Title: ndufa11 NADH dehydrogenase (ubiquinone) 1 alpha subcomplex, 11, Danio rerio

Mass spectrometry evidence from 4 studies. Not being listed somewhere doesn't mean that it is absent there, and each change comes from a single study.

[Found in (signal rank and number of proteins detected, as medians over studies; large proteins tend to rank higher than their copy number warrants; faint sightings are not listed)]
atrium — no. 1300 of 5300 (1 study)
ventricle — no. 1400 of 5000 (1 study)
sperm — no. 2900 of 4700 (1 study)
larval trunk — no. 3800 of 6800 (1 study)

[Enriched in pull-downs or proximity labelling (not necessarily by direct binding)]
fully decellularized vs native whole ventricles, in ventricles of adult zebrafish hearts: quantified only in fully decellularized (n=3)